## Apc (APC-like, isoform A) in Drosophila melanogaster [Q9VAS9]

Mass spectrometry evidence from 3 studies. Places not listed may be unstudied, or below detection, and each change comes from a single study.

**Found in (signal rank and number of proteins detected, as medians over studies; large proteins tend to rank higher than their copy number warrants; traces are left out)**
• testis	rank 960 of 5700 (1 study)

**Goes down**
• indirect flight muscles of adult Drosophila melanogaster | salm knockdown vs wild type | 3.6x (n=2)

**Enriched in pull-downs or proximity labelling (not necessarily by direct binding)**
• anti-GFP pull-downs from salivary glands of third instar Drosophila melanogaster larvae | MIM-Emerald pull-down vs yw control pull-down | 6x (n=4)